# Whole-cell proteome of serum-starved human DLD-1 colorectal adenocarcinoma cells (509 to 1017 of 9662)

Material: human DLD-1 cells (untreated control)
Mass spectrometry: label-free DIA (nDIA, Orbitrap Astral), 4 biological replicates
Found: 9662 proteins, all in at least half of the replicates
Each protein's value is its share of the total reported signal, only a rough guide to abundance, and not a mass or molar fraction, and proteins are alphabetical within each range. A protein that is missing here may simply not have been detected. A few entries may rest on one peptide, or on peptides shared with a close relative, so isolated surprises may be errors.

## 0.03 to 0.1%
ACAA2 3-ketoacyl-CoA thiolase, mitochondrial
ACAT1 Acetyl-CoA acetyltransferase, mitochondrial
ACOT7 Cytosolic acyl coenzyme A thioester hydrolase
ASNS Asparagine synthetase [glutamine-hydrolyzing]
ATP5ME ATP synthase F(0) complex subunit e, mitochondrial
ATP5PB ATP synthase peripheral stalk subunit b, mitochondrial
ATP5PO ATP synthase peripheral stalk subunit OSCP, mitochondrial
BLVRA Biliverdin reductase A
CAPRIN1 Caprin-1
CKAP4 Cytoskeleton-associated protein 4
COPA Coatomer subunit alpha
CORO1B Coronin-1B
COX5A Cytochrome c oxidase subunit 5A, mitochondrial
COX5B Cytochrome c oxidase subunit 5B, mitochondrial
COX7C Cytochrome c oxidase subunit 7C, mitochondrial
CPOX Oxygen-dependent coproporphyrinogen-III oxidase, mitochondrial
CRMP1 Dihydropyrimidinase-related protein 1
DDX1 ATP-dependent RNA helicase DDX1
DDX3X ATP-dependent RNA helicase DDX3X
DYNC1H1 Cytoplasmic dynein 1 heavy chain 1
EIF3A Eukaryotic translation initiation factor 3 subunit A
EIF3C Eukaryotic translation initiation factor 3 subunit C
EIF4A3 Eukaryotic initiation factor 4A-III
EIF4G1 Eukaryotic translation initiation factor 4 gamma 1
EPRS1 Bifunctional glutamate/proline--tRNA ligase
EPS8L2 Epidermal growth factor receptor kinase substrate 8-like protein 2
ERO1A ERO1-like protein alpha
ETFA Electron transfer flavoprotein subunit alpha, mitochondrial
G3BP1 Ras GTPase-activating protein-binding protein 1
GLOD4 Glyoxalase domain-containing protein 4
HARS1 Histidine--tRNA ligase, cytoplasmic
HDGF Hepatoma-derived growth factor
HNRNPA0 Heterogeneous nuclear ribonucleoprotein A0
HSD17B10 3-hydroxyacyl-CoA dehydrogenase type-2
HYOU1 Hypoxia up-regulated protein 1
IDH1 Isocitrate dehydrogenase [NADP] cytoplasmic
KIF5C Kinesin heavy chain isoform 5C
LAMP2 Lysosome-associated membrane glycoprotein 2
LAP3 Cytosol aminopeptidase
LMAN2 Vesicular integral-membrane protein VIP36
LSM2 U6 snRNA-associated Sm-like protein LSm2
MAL2 Protein MAL2
MAPRE1 Microtubule-associated protein RP/EB family member 1
MARCKS Myristoylated alanine-rich C-kinase substrate
MARS1 Methionine--tRNA ligase, cytoplasmic
MCM4 DNA replication licensing factor MCM4
NASP Nuclear autoantigenic sperm protein
NUDT21 Cleavage and polyadenylation specificity factor subunit 5
OAT Ornithine aminotransferase, mitochondrial
PABPC4 Polyadenylate-binding protein 4
PAFAH1B2 Platelet-activating factor acetylhydrolase IB subunit alpha2
PCNA Proliferating cell nuclear antigen
PDLIM1 PDZ and LIM domain protein 1
PFDN2 Prefoldin subunit 2
PLS3 Plastin-3
PRPS2 Ribose-phosphate pyrophosphokinase 2
PSMA7 Proteasome subunit alpha type-7
PSMB7 Proteasome subunit beta type-7
PSMC1 26S proteasome regulatory subunit 4
PSMC4 26S proteasome regulatory subunit 6B
PSMC6 26S proteasome regulatory subunit 10B
PSMD3 26S proteasome non-ATPase regulatory subunit 3
PSMD7 26S proteasome non-ATPase regulatory subunit 7
PSPH Phosphoserine phosphatase
RAB5A Ras-related protein Rab-5A
RAP1B Ras-related protein Rap-1b
RBBP7 Histone-binding protein RBBP7
RCC2 Protein RCC2
RPS26 Small ribosomal subunit protein eS26
RPS27 Small ribosomal subunit protein eS27
RTCB RNA-splicing ligase RtcB homolog
SF3B3 Splicing factor 3B subunit 3
SLIRP SRA stem-loop-interacting RNA-binding protein, mitochondrial
SND1 Staphylococcal nuclease domain-containing protein 1
SNRPD1 Small nuclear ribonucleoprotein Sm D1
SNRPE Small nuclear ribonucleoprotein E
SNU13 NHP2-like protein 1
SRP14 Signal recognition particle 14 kDa protein
SRSF6 Serine/arginine-rich splicing factor 6
SYPL1 Synaptophysin-like protein 1
TARS1 Threonine--tRNA ligase 1, cytoplasmic
TPD52L2 Tumor protein D54
VAPA Vesicle-associated membrane protein-associated protein A
VARS1 Valine--tRNA ligase
WARS1 Tryptophan--tRNA ligase, cytoplasmic
XPO1 Exportin-1
YWHAG 14-3-3 protein gamma

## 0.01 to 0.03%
ABCE1 ATP-binding cassette sub-family E member 1
ABCF1 ATP-binding cassette sub-family F member 1
ACADVL Very long-chain specific acyl-CoA dehydrogenase, mitochondrial
ACAT2 Acetyl-CoA acetyltransferase, cytosolic
ACO2 Aconitate hydratase, mitochondrial
ACTR1A Alpha-centractin
ADH5 Alcohol dehydrogenase class-3
ADK Adenosine kinase
ADRM1 Proteasomal ubiquitin receptor ADRM1
ADSL Adenylosuccinate lyase
ADSS2 Adenylosuccinate synthetase isozyme 2
AGPS Alkyldihydroxyacetonephosphate synthase, peroxisomal
AGR2 Anterior gradient protein 2 homolog
AHCYL1 S-adenosylhomocysteine hydrolase-like protein 1
AHSA1 Activator of 90 kDa heat shock protein ATPase homolog 1
AIFM1 Apoptosis-inducing factor 1, mitochondrial
AIMP1 Aminoacyl tRNA synthase complex-interacting multifunctional protein 1
AIMP2 Aminoacyl tRNA synthase complex-interacting multifunctional protein 2
AK2 Adenylate kinase 2, mitochondrial
AK3 GTP:AMP phosphotransferase AK3, mitochondrial
ALDH18A1 Delta-1-pyrroline-5-carboxylate synthase
ALDH2 Aldehyde dehydrogenase, mitochondrial
ALDH9A1 4-trimethylaminobutyraldehyde dehydrogenase
ALDOC Fructose-bisphosphate aldolase C
ANP32E Acidic leucine-rich nuclear phosphoprotein 32 family member E
ANXA11 Annexin A11
ANXA4 Annexin A4
AP1B1 AP-1 complex subunit beta-1
AP2A1 AP-2 complex subunit alpha-1
AP2B1 AP-2 complex subunit beta
APEH Acylamino-acid-releasing enzyme
API5 Apoptosis inhibitor 5
ARCN1 Coatomer subunit delta
ARF6 ADP-ribosylation factor 6
ARHGAP1 Rho GTPase-activating protein 1
ARL1 ADP-ribosylation factor-like protein 1
ARL6IP5 PRA1 family protein 3
ARL8B ADP-ribosylation factor-like protein 8B
ARPC2 Actin-related protein 2/3 complex subunit 2
ARPC3 Actin-related protein 2/3 complex subunit 3
ARPC5 Actin-related protein 2/3 complex subunit 5
ASS1 Argininosuccinate synthase
ATAD3A ATPase family AAA domain-containing protein 3A
ATP1A2 Sodium/potassium-transporting ATPase subunit alpha-2
ATP1B3 Sodium/potassium-transporting ATPase subunit beta-3
ATP2A2 Sarcoplasmic/endoplasmic reticulum calcium ATPase 2
ATP5F1D ATP synthase F(1) complex subunit delta, mitochondrial
ATP5MF ATP synthase F(0) complex subunit f, mitochondrial
ATP5MG ATP synthase F(0) complex subunit g, mitochondrial
ATP6V1A V-type proton ATPase catalytic subunit A
BCAP31 B-cell receptor-associated protein 31
BCLAF1 Bcl-2-associated transcription factor 1
BLMH Bleomycin hydrolase
BRIX1 Ribosome biogenesis protein BRX1 homolog
BUB3 Mitotic checkpoint protein BUB3
BZW2 eIF5-mimic protein 1
CAD Multifunctional protein CAD
CAND2 Cullin-associated NEDD8-dissociated protein 2
CAPN2 Calpain-2 catalytic subunit
CAPNS1 Calpain small subunit 1
CAPZA2 F-actin-capping protein subunit alpha-2
CARS1 Cysteine--tRNA ligase, cytoplasmic
CAT Catalase
CBR1 Carbonyl reductase [NADPH] 1
CBX5 Chromobox protein homolog 5
CCAR2 Cell cycle and apoptosis regulator protein 2
CD9 CD9 antigen
CDC42 Cell division control protein 42 homolog
CDH1 Cadherin-1
CDK1 Cyclin-dependent kinase 1
CHMP4B Charged multivesicular body protein 4b
CIRBP Cold-inducible RNA-binding protein
CLIC4 Chloride intracellular channel protein 4
CLTA Clathrin light chain A
CNN3 Calponin-3
COMT Catechol O-methyltransferase
COPB1 Coatomer subunit beta
COPB2 Coatomer subunit beta'
COPE Coatomer subunit epsilon
COPG2 Coatomer subunit gamma-2
COTL1 Coactosin-like protein
COX4I1 Cytochrome c oxidase subunit 4 isoform 1, mitochondrial
COX7A2 Cytochrome c oxidase subunit 7A2, mitochondrial
CPNE1 Copine-1
CPNE3 Copine-3
CPS1 Carbamoyl-phosphate synthase [ammonia], mitochondrial
CPSF6 Cleavage and polyadenylation specificity factor subunit 6
CSNK2A1 Casein kinase II subunit alpha
CTBP2 C-terminal-binding protein 2
CTNNA1 Catenin alpha-1
CTNNB1 Catenin beta-1
CTNND1 Catenin delta-1
CTPS1 CTP synthase 1
CTTN Src substrate cortactin
CYB5B Cytochrome b5 type B
CYC1 Cytochrome c1, heme protein, mitochondrial
CYRIB CYFIP-related Rac1 interactor B
DAD1 Dolichyl-diphosphooligosaccharide--protein glycosyltransferase subunit DAD1
DCTPP1 dCTP pyrophosphatase 1
DDB1 DNA damage-binding protein 1
DDT D-dopachrome decarboxylase
DDX47 Probable ATP-dependent RNA helicase DDX47
DDX50 ATP-dependent RNA helicase DDX50
DDX6 Probable ATP-dependent RNA helicase DDX6
DECR1 2,4-dienoyl-CoA reductase [(3E)-enoyl-CoA-producing], mitochondrial
DEK Protein DEK
DHCR24 Delta(24)-sterol reductase
DHFR2 Dihydrofolate reductase 2, mitochondrial
DHX15 ATP-dependent RNA helicase DHX15
DLST Dihydrolipoyllysine-residue succinyltransferase component of 2-oxoglutarate dehydrogenase complex, mitochondrial
DNAH5 Dynein axonemal heavy chain 5
DNAJA2 DnaJ homolog subfamily A member 2
DNAJB1 DnaJ homolog subfamily B member 1
DNAJB11 DnaJ homolog subfamily B member 11
DNAJC9 DnaJ homolog subfamily C member 9
DNM1L Dynamin-1-like protein
DNM2 Dynamin-2
DNM3 Dynamin-3
DSTN Destrin
DTYMK Thymidylate kinase
DUT Deoxyuridine 5'-triphosphate nucleotidohydrolase, mitochondrial
DYNC1LI2 Cytoplasmic dynein 1 light intermediate chain 2
DYNLL1 Dynein light chain 1, cytoplasmic
EBNA1BP2 Probable rRNA-processing protein EBP2
ECHS1 Enoyl-CoA hydratase, mitochondrial
EDF1 Endothelial differentiation-related factor 1
EFHD2 EF-hand domain-containing protein D2
EHD3 EH domain-containing protein 3
EIF1 Eukaryotic translation initiation factor 1
EIF1AY Eukaryotic translation initiation factor 1A, Y-chromosomal
EIF1B Eukaryotic translation initiation factor 1b
EIF2S2 Eukaryotic translation initiation factor 2 subunit 2
EIF3D Eukaryotic translation initiation factor 3 subunit D
EIF3E Eukaryotic translation initiation factor 3 subunit E
EIF3F Eukaryotic translation initiation factor 3 subunit F
EIF3H Eukaryotic translation initiation factor 3 subunit H
EIF3I Eukaryotic translation initiation factor 3 subunit I
EIF3K Eukaryotic translation initiation factor 3 subunit K
EIF3L Eukaryotic translation initiation factor 3 subunit L
EIF3M Eukaryotic translation initiation factor 3 subunit M
EIF4E Eukaryotic translation initiation factor 4E
EIF4G2 Eukaryotic translation initiation factor 4 gamma 2
EIF5 Eukaryotic translation initiation factor 5
EIF5B Eukaryotic translation initiation factor 5B
ELOB Elongin-B
ELOC Elongin-C
EMD Emerin
EML4 Echinoderm microtubule-associated protein-like 4
EPB41L2 Band 4.1-like protein 2
EPDR1 Mammalian ependymin-related protein 1
EPHX1 Epoxide hydrolase 1
ERLIN2 Erlin-2
ERP44 Endoplasmic reticulum resident protein 44
ESYT1 Extended synaptotagmin-1
FARSA Phenylalanine--tRNA ligase alpha subunit
FARSB Phenylalanine--tRNA ligase beta subunit
FKBP1A Peptidyl-prolyl cis-trans isomerase FKBP1A
FUBP1 Far upstream element-binding protein 1
FUS RNA-binding protein FUS
GAR1 H/ACA ribonucleoprotein complex subunit 1
GCN1 Stalled ribosome sensor GCN1
GFPT1 Glutamine--fructose-6-phosphate aminotransferase [isomerizing] 1
GFPT2 Glutamine--fructose-6-phosphate aminotransferase [isomerizing] 2
GGH Gamma-glutamyl hydrolase
GLS Glutaminase kidney isoform, mitochondrial
GLUD1 Glutamate dehydrogenase 1, mitochondrial
GNL3 Guanine nucleotide-binding protein-like 3
GOT1 Aspartate aminotransferase, cytoplasmic
GRHPR Glyoxylate reductase/hydroxypyruvate reductase
GSPT1 Eukaryotic peptide chain release factor GTP-binding subunit ERF3A
GSR Glutathione reductase, mitochondrial
H1-10 Histone H1.10
HABP2 Factor VII-activating protease
HACD3 Very-long-chain (3R)-3-hydroxyacyl-CoA dehydratase 3
HADH Hydroxyacyl-coenzyme A dehydrogenase, mitochondrial
HDAC1 Histone deacetylase 1
HDLBP Vigilin
HEATR1 HEAT repeat-containing protein 1
HEXB Beta-hexosaminidase subunit beta
HINT1 Adenosine 5'-monophosphoramidase HINT1
HINT2 Adenosine 5'-monophosphoramidase HINT2
HM13 Signal peptide peptidase
HMGN1 Non-histone chromosomal protein HMG-14
HNRNPF Heterogeneous nuclear ribonucleoprotein F
HNRNPH3 Heterogeneous nuclear ribonucleoprotein H3
HNRNPR Heterogeneous nuclear ribonucleoprotein R
HNRNPUL2 Heterogeneous nuclear ribonucleoprotein U-like protein 2
HP1BP3 Heterochromatin protein 1-binding protein 3
HPRT1 Hypoxanthine-guanine phosphoribosyltransferase
HSD17B12 Very-long-chain 3-oxoacyl-CoA reductase
HSD17B4 Peroxisomal multifunctional enzyme type 2
IDE Insulin-degrading enzyme
IDH2 Isocitrate dehydrogenase [NADP], mitochondrial
IFITM3 Interferon-induced transmembrane protein 3
IMMT MICOS complex subunit MIC60
IPO9 Importin-9
ITGB1 Integrin beta-1
JPT1 Jupiter microtubule associated homolog 1
JPT2 Jupiter microtubule associated homolog 2
KARS1 Lysine--tRNA ligase
KIF5B Kinesin-1 heavy chain
KRR1 KRR1 small subunit processome component homolog
KRT13 Keratin, type I cytoskeletal 13
LAD1 Ladinin-1
LAMP1 Lysosome-associated membrane glycoprotein 1
LARP1 La-related protein 1
LIMA1 LIM domain and actin-binding protein 1
LRRC47 Leucine-rich repeat-containing protein 47
LSM3 U6 snRNA-associated Sm-like protein LSm3
LSM8 U6 snRNA-associated Sm-like protein LSm8
LTA4H Leukotriene A-4 hydrolase
LUC7L2 Putative RNA-binding protein Luc7-like 2
LYPLA1 Acyl-protein thioesterase 1
MAGOHB Protein mago nashi homolog 2
MAPK1 Mitogen-activated protein kinase 1
MAPK15 Mitogen-activated protein kinase 15
MAT2B Methionine adenosyltransferase 2 subunit beta
MCM3 DNA replication licensing factor MCM3
MCM5 DNA replication licensing factor MCM5
MCM6 DNA replication licensing factor MCM6
MCM7 DNA replication licensing factor MCM7
MCTS1 Malignant T-cell-amplified sequence 1
ME2 NAD-dependent malic enzyme, mitochondrial
MKI67 Proliferation marker protein Ki-67
MOB1B MOB kinase activator 1B
MOGS Mannosyl-oligosaccharide glucosidase
MRPS27 Small ribosomal subunit protein mS27
MRTO4 mRNA turnover protein 4 homolog
MTHFD2 Bifunctional methylenetetrahydrofolate dehydrogenase/cyclohydrolase, mitochondrial
MTPN Myotrophin
MYBBP1A Myb-binding protein 1A
MYH14 Myosin-14
MYO1B Unconventional myosin-Ib
MYOF Myoferlin
NANS N-acetylneuraminate-9-phosphate synthase
NAPA Alpha-soluble NSF attachment protein
NCBP1 Nuclear cap-binding protein subunit 1
NDUFA5 NADH dehydrogenase [ubiquinone] 1 alpha subcomplex subunit 5
NDUFS3 NADH dehydrogenase [ubiquinone] iron-sulfur protein 3, mitochondrial
NEDD8 Ubiquitin-like protein NEDD8
NHERF1 Na(+)/H(+) exchange regulatory cofactor NHE-RF1
NIBAN2 Protein Niban 2
NIPSNAP1 Protein NipSnap homolog 1
NMT1 Glycylpeptide N-tetradecanoyltransferase 1
NOC2L Nucleolar complex protein 2 homolog
NOLC1 Nucleolar and coiled-body phosphoprotein 1
NOP2 28S rRNA (cytosine(4447)-C(5))-methyltransferase
NOP56 Nucleolar protein 56
NOP58 Nucleolar protein 58
NPEPPS Puromycin-sensitive aminopeptidase
NPM3 Nucleoplasmin-3
NSDHL Sterol-4-alpha-carboxylate 3-dehydrogenase, decarboxylating
NSUN2 RNA cytosine C(5)-methyltransferase NSUN2
NUDC Nuclear migration protein nudC
NUDT5 ADP-sugar pyrophosphatase
NUP93 Nuclear pore complex protein Nup93
NUTF2 Nuclear transport factor 2
OTUB1 Ubiquitin thioesterase OTUB1
PABPC3 Polyadenylate-binding protein 3
PAFAH1B1 Platelet-activating factor acetylhydrolase IB subunit beta
PARD6G Partitioning defective 6 homolog gamma
PARVA Alpha-parvin
PCYT1B Choline-phosphate cytidylyltransferase B
PDAP1 28 kDa heat- and acid-stable phosphoprotein
PDCD5 Programmed cell death protein 5
PDCD6IP Programmed cell death 6-interacting protein
PEPD Xaa-Pro dipeptidase
PFDN1 Prefoldin subunit 1
PFDN6 Prefoldin subunit 6
PFKL ATP-dependent 6-phosphofructokinase, liver type
PFKP ATP-dependent 6-phosphofructokinase, platelet type
PGAM5 Serine/threonine-protein phosphatase PGAM5, mitochondrial
PGR Progesterone receptor
PGRMC1 Membrane-associated progesterone receptor component 1
PGRMC2 Membrane-associated progesterone receptor component 2
PLIN3 Perilipin-3
PNP Purine nucleoside phosphorylase
PNPT1 Polyribonucleotide nucleotidyltransferase 1, mitochondrial
PPA2 Inorganic pyrophosphatase 2, mitochondrial
PPID Peptidyl-prolyl cis-trans isomerase D
PPP1CC Serine/threonine-protein phosphatase PP1-gamma catalytic subunit
PPP2R2A Serine/threonine-protein phosphatase 2A 55 kDa regulatory subunit B alpha isoform
PRMT5 Protein arginine N-methyltransferase 5
PRMT8 Protein arginine N-methyltransferase 8
PRPF19 Pre-mRNA-processing factor 19
PRPF6 Pre-mRNA-processing factor 6
PRPF8 Pre-mRNA-processing-splicing factor 8
PSIP1 PC4 and SFRS1-interacting protein
PSMA2 Proteasome subunit alpha type-2
PSMB3 Proteasome subunit beta type-3
PSMB4 Proteasome subunit beta type-4
PSMB5 Proteasome subunit beta type-5
PSMB6 Proteasome subunit beta type-6
PSMC2 26S proteasome regulatory subunit 7
PSMD12 26S proteasome non-ATPase regulatory subunit 12
PSMD13 26S proteasome non-ATPase regulatory subunit 13
PSMD2 26S proteasome non-ATPase regulatory subunit 2
PSMD4 26S proteasome non-ATPase regulatory subunit 4
PSMD5 26S proteasome non-ATPase regulatory subunit 5
PSMD6 26S proteasome non-ATPase regulatory subunit 6
PSMD8 26S proteasome non-ATPase regulatory subunit 8
PSMD9 26S proteasome non-ATPase regulatory subunit 9
PSME2 Proteasome activator complex subunit 2
PSMF1 Proteasome inhibitor PI31 subunit
PSPC1 Paraspeckle component 1
PTPA Serine/threonine-protein phosphatase 2A activator
PUF60 Poly(U)-binding-splicing factor PUF60
PYCR1 Pyrroline-5-carboxylate reductase 1, mitochondrial
PYGM Glycogen phosphorylase, muscle form
QARS1 Glutamine--tRNA ligase
RAB10 Ras-related protein Rab-10
RAB14 Ras-related protein Rab-14
RAB18 Ras-related protein Rab-18
RAB1A Ras-related protein Rab-1A
RAB5C Ras-related protein Rab-5C
RAC1 Ras-related C3 botulinum toxin substrate 1
RAD23A UV excision repair protein RAD23 homolog A
RANGAP1 Ran GTPase-activating protein 1
RBBP4 Histone-binding protein RBBP4
RBM14 RNA-binding protein 14
RBM39 RNA-binding protein 39
RBM8A RNA-binding protein 8A
RCC1 Regulator of chromosome condensation
REEP5 Receptor expression-enhancing protein 5
RNPEP Aminopeptidase B
RNPS1 RNA-binding protein with serine-rich domain 1
RPA1 Replication protein A 70 kDa DNA-binding subunit
RPA3 Replication protein A 14 kDa subunit
RPL36AL Ribosomal protein eL42-like
RPL37A Large ribosomal subunit protein eL43
RPS15 Small ribosomal subunit protein uS19
RPS27L Ribosomal protein eS27-like
RRM1 Ribonucleoside-diphosphate reductase large subunit
RRM2 Ribonucleoside-diphosphate reductase subunit M2
RTRAF RNA transcription, translation and transport factor protein
S100A14 Protein S100-A14
S100A16 Protein S100-A16
SAFB2 Scaffold attachment factor B2
SAR1A Small COPII coat GTPase SAR1A
SARNP SAP domain-containing ribonucleoprotein
SCP2 Sterol carrier protein 2
SEC11A Signal peptidase complex catalytic subunit SEC11A
SEC22B Vesicle-trafficking protein SEC22b
SEC61A1 Protein transport protein Sec61 subunit alpha isoform 1
SEC61B Protein transport protein Sec61 subunit beta
SEPTIN2 Septin-2
SEPTIN7 Septin-7
SERPINH1 Serpin H1
SF1 Splicing factor 1
SF3A3 Splicing factor 3A subunit 3
SF3B1 Splicing factor 3B subunit 1
SF3B2 Splicing factor 3B subunit 2
SFXN1 Sideroflexin-1
SH3BGRL3 SH3 domain-binding glutamic acid-rich-like protein 3
SKP1 S-phase kinase-associated protein 1
SLC12A2 Solute carrier family 12 member 2
SLC1A5 Neutral amino acid transporter B(0)
SLC25A1 Tricarboxylate transport protein, mitochondrial
SLC25A11 Mitochondrial 2-oxoglutarate/malate carrier protein
SLC25A24 Mitochondrial adenyl nucleotide antiporter SLC25A24
SNRNP200 U5 small nuclear ribonucleoprotein 200 kDa helicase
SNRPGP15 Putative small nuclear ribonucleoprotein G-like protein 15
SPINT1 Kunitz-type protease inhibitor 1
SPR Sepiapterin reductase
SPTBN1 Spectrin beta chain, non-erythrocytic 1
SRI Sorcin
SRP72 Signal recognition particle subunit SRP72
SRP9 Signal recognition particle 9 kDa protein
SRPRB Signal recognition particle receptor subunit beta
SRRM2 Serine/arginine repetitive matrix protein 2
SRRT Serrate RNA effector molecule homolog
SRSF10 Serine/arginine-rich splicing factor 10
SRSF9 Serine/arginine-rich splicing factor 9
SSBP1 Single-stranded DNA-binding protein, mitochondrial
SSR4 Translocon-associated protein subunit delta
STAT1 Signal transducer and activator of transcription 1-alpha/beta
STOML2 Stomatin-like protein 2, mitochondrial
SUGT1 Protein SGT1 homolog
SUPT16H FACT complex subunit SPT16
SURF4 Surfeit locus protein 4
SYNGR2 Synaptogyrin-2
TAGLN3 Transgelin-3
TARDBP TAR DNA-binding protein 43
TBCA Tubulin-specific chaperone A
TBCB Tubulin-folding cofactor B
TBL1XR1 F-box-like/WD repeat-containing protein TBL1XR1
TCEA2 Transcription elongation factor A protein 2
TCOF1 Treacle protein
TECR Very-long-chain enoyl-CoA reductase
TIA1 Cytotoxic granule associated RNA binding protein TIA1
TIMM13 Mitochondrial import inner membrane translocase subunit Tim13
TIMM44 Mitochondrial import inner membrane translocase subunit TIM44
TLN1 Talin-1
TMED7 Transmembrane emp24 domain-containing protein 7
TMEM123 Porimin
TMEM43 Transmembrane protein 43
TNPO2 Transportin-2
TOMM40 Mitochondrial import receptor subunit TOM40 homolog
TOP2A DNA topoisomerase 2-alpha
TPD52 Tumor protein D52
TPM1 Tropomyosin alpha-1 chain
TRA2B Transformer-2 protein homolog beta
TRIM25 E3 ubiquitin/ISG15 ligase TRIM25
TTLL12 Tubulin--tyrosine ligase-like protein 12
TWF1 Twinfilin-1
U2AF1 Splicing factor U2AF 35 kDa subunit
U2SURP U2 snRNP-associated SURP motif-containing protein
UBAP2L Ubiquitin-associated protein 2-like
UBE2L3 Ubiquitin-conjugating enzyme E2 L3
UQCRC2 Cytochrome b-c1 complex subunit 2, mitochondrial
USO1 General vesicular transport factor p115
USP10 Ubiquitin carboxyl-terminal hydrolase 10
VAMP3 Vesicle-associated membrane protein 3
VPS26A Vacuolar protein sorting-associated protein 26A
VPS35 Vacuolar protein sorting-associated protein 35
VPS4B Vacuolar protein sorting-associated protein 4B
WDR43 WD repeat-containing protein 43
WDR77 Methylosome protein WDR77
XRN2 5'-3' exoribonuclease 2
YBX3 Y-box-binding protein 3
ZNF207 BUB3-interacting and GLEBS motif-containing protein ZNF207
ZYX Zyxin